== 23687815 – Mitochondrial 2-oxoglutarate/malate carrier protein, Aedes aegypti [J9HS73] ==

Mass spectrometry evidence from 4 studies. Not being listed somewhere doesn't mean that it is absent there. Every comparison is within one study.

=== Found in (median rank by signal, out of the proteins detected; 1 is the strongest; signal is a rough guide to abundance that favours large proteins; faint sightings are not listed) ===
  testis (Aedes aegypti with Wolbachia pipientis); rank 240 of 2400 (1 study)
  embryo (Aedes aegypti with Wolbachia pipientis); rank 280 of 1000 (1 study)
  Aag-2 cells (Aedes aegypti with Chikungunya virus); rank 350 of 1300 (1 study)
  Aag-2 cells; rank 460 of 1400 (1 study)
  larva; rank 410 of 860 (1 study)
  midgut; rank 1300 of 2900 (1 study)